PF3D7_1462800, Glyceraldehyde-3-phosphate dehydrogenase, Plasmodium falciparum

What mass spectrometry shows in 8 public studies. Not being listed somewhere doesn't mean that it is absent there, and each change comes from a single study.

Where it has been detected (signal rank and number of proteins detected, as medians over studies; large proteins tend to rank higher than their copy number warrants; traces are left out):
stage V gametocytes  no. 2 of 2300 (1 study)
cultured cells  no. 5 of 3500 (3 studies, 5 to 17)
asexual blood stage (Plasmodium falciparum with Homo sapiens)  no. 11 of 5900 (1 study)
gametocytes  no. 22 of 4300 (1 study)
cultured cells (Plasmodium falciparum with Homo sapiens)  no. 17 of 2500 (1 study)

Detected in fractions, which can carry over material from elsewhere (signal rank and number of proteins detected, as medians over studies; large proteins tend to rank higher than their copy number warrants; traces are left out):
gametocytes, 45-60% sucrose fraction  no. 9 of 1700 (1 study)
gametocytes, 35-45% sucrose fraction  no. 10 of 1700 (1 study)
gametocytes, 25-35% sucrose fraction  no. 17 of 1600 (1 study)

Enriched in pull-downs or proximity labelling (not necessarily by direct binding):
Pfs230-FLAG pull-down vs wild-type (untagged) pull-down, in anti-FLAG pull-downs from stage V gametocytes of Plasmodium falciparum NF54/iGP2: 2.7-fold (n=3)